== Pseudomonas putida yghU – GSH-dependent disulfide bond oxidoreductase ==

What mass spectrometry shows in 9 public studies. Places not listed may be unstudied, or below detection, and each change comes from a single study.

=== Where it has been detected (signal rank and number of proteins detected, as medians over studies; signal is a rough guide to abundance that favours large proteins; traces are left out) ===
cultured cells [#850 of 2100 (9 studies, middle half 660 to 850)]

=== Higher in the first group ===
Pseudomonas putida KT2440 strain HGL0640 cultured in M9 glucose medium; isoprenol vs no isoprenol: 1.7x (n=3)
Pseudomonas putida KT2440 cells in early exponential growth; 30 mM NaF vs no NaF in PP_3125 deletion: 2x (n=3)
Pseudomonas putida KT2440 cells in early exponential growth; 0.2 mM NaF vs no NaF in crcB deletion: 1.8x (n=3)

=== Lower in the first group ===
Pseudomonas putida KT2440 cells; 0.5 uM PQQ vs DMSO, start-phase culture: 1.6x (n=4)